# RIMBP3C (RIMS-binding protein 3C) in Homo sapiens [A6NJZ7]

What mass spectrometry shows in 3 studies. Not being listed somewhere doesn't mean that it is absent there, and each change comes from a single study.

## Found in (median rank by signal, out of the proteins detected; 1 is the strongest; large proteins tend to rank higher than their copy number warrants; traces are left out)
  myotubes: #850 of 4800 (1 study)
  perirhinal cortex: #2600 of 4900 (1 study)

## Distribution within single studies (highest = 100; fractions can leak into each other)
  PEER cells 100, MOLT-14 cells 83, NALM-16 cells 65, BE-13 cells 60, down to Kasumi-10 cells 22

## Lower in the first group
  primary human myotubes differentiated in culture from skeletal muscle myoblasts in serum-free medium; IGF1 supplementation vs none, day 5 of differentiation: 1.5× (n=4)